# Schizosaccharomyces pombe SPBP8B7.05c – Carbonic anhydrase [O94255]

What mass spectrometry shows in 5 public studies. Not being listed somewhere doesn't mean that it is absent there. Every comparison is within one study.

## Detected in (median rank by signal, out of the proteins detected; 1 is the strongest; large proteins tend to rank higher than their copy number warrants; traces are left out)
- cultured cells  #220 of 2400 (3 studies, 170 to 230)

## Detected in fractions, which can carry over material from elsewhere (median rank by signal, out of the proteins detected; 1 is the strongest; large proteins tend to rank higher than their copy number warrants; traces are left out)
- cultured cells, culture medium  #230 of 2800 (1 study)

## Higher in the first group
- phosphate-free medium for 12 h vs before starvation, in Schizosaccharomyces pombe whole-cell lysates: 1.5x
- phosphate-free medium for 24 h vs before starvation, in Schizosaccharomyces pombe whole-cell lysates: 2.1x